# PF3D7_0505500 DNA mismatch repair protein, Plasmodium falciparum

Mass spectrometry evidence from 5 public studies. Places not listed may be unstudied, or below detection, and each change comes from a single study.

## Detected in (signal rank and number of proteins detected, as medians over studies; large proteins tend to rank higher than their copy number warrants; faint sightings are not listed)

asexual blood stage (Plasmodium falciparum with Homo sapiens) — #890 of 5900 (1 study)
stage V gametocytes — #680 of 2300 (1 study)
cultured cells — #1100 of 3800 (2 studies)
gametocytes — #1500 of 4300 (1 study)
cultured cells (Plasmodium falciparum with Homo sapiens) — #1600 of 2500 (1 study)

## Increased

GD1 knockout vs wild type, day 3 — Plasmodium falciparum gametocytes in cultured human red blood cells — 1.7-fold (n=5)
GD1 knockout vs wild type, day 5 — Plasmodium falciparum gametocytes in cultured human red blood cells — 1.9-fold (n=5)

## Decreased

GID1 knockout vs wild type — Plasmodium falciparum parasites in cultured human red blood cells, whole cell lysate — 2-fold (n=5)
GID2 knockout vs wild type — Plasmodium falciparum parasites in cultured human red blood cells, whole cell lysate — 2.2-fold (n=5)
DPL deletion vs wild type, day 9 — Plasmodium falciparum IGP2 gametocytes in cultured human red blood cells — 1.6-fold (n=4)
DPL deletion vs wild type, day 12 — Plasmodium falciparum IGP2 gametocytes in cultured human red blood cells — 3.3-fold (n=4)